Title: STMN1 – Stathmin in Macaca fascicularis

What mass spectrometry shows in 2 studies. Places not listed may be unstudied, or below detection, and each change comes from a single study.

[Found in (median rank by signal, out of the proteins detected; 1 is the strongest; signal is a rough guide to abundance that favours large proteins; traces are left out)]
• cerebral cortex — #190 of 5300 (1 study)
• spinal cord — #380 of 5200 (1 study)

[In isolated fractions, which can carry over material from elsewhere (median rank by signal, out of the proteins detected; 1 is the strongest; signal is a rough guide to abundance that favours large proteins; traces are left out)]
• cerebral cortex, synaptosomes — #260 of 7900 (1 study)